Title: Os06g0220000 – Os06g0220000 protein, Oryza sativa

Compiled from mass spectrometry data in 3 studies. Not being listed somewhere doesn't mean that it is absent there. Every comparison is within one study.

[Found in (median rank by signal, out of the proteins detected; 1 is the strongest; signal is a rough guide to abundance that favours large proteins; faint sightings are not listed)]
shoot (Oryza sativa with Rhizoctonia solani) — rank 1100 of 4300 (1 study)
seed — rank 1500 of 6000 (1 study)
shoot — rank 1300 of 4300 (1 study)
leaf — rank 3300 of 7700 (2 studies, 2400 to 4300)

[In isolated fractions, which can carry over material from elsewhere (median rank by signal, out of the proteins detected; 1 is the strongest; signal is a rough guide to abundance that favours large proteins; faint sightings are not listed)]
shoot, extracellular vesicles (Oryza sativa with Rhizoctonia solani) — rank 700 of 3300 (1 study)
shoot, extracellular vesicles — rank 850 of 3900 (1 study)

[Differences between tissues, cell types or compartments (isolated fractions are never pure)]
Oryza sativa | seed vs leaf | 4x higher (n=3)